## Commd9 COMM domain containing 9 in Rattus norvegicus

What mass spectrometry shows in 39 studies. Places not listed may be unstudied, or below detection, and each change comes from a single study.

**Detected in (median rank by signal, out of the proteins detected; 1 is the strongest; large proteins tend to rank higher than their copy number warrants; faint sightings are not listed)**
  cardiac fibroblasts [no. 990 of 2800 (1 study)]
  NR8383 cells [no. 1700 of 6000 (1 study)]
  cardiomyocytes [no. 1500 of 3500 (2 studies, 1000 to 1900)]
  RCS cells [no. 1600 of 3400 (1 study)]
  kidney [no. 2400 of 7300 (3 studies, 2400 to 2800)]
  cochlea [no. 1300 of 2000 (1 study)]
  PC12 cells [no. 1800 of 3700 (2 studies, 1500 to 2100)]
  astrocytes [no. 1800 of 3700 (1 study)]
  lung [no. 2800 of 7600 (2 studies)]
  right atrium [no. 2500 of 5700 (1 study)]
  left atrium [no. 2500 of 5600 (1 study)]
  ovary [no. 1600 of 2300 (1 study)]
  liver [no. 2100 of 4100 (5 studies, 1800 to 2600)]
  bone marrow mesenchymal stromal cells [no. 2900 of 7300 (1 study)]
  cortical neurons [no. 2400 of 4700 (1 study)]
  right ventricle [no. 2600 of 5300 (1 study)]
  kidney tubules [no. 2800 of 5900 (1 study)]
  hippocampus [no. 2900 of 6400 (4 studies, 2100 to 3300)]
  left ventricle [no. 2800 of 5400 (1 study)]
  cultured neuronal cells [no. 3100 of 6300 (1 study)]
  thymus [no. 2400 of 3800 (1 study)]
  Sertoli cells [no. 2700 of 4400 (1 study)]
  spinal cord [no. 3300 of 6700 (2 studies, 2200 to 4500)]
  neurointermediate lobe of pituitary [no. 3600 of 7400 (2 studies, 2800 to 4400)]
  cerebral cortex [no. 2700 of 3900 (1 study)]
  heart left ventricle [no. 2700 of 3900 (1 study)]
  INS-1 cells [no. 3100 of 5000 (1 study)]
  glomerulus [no. 3500 of 6200 (1 study)]
  heart [no. 3300 of 5500 (2 studies, 2400 to 4300)]
  frontal cortex [no. 3300 of 4800 (1 study)]
  INS-1E cells [no. 5300 of 10000 (1 study)]

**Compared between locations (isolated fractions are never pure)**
  nucleus vs total lysate [Rattus norvegicus INS-1E cells]: 2.4× lower (n=3)
  leg muscle vs kidney [Rattus norvegicus]: 1.7× lower (n=4)
  testis vs kidney [Rattus norvegicus]: 2.8× lower (n=4)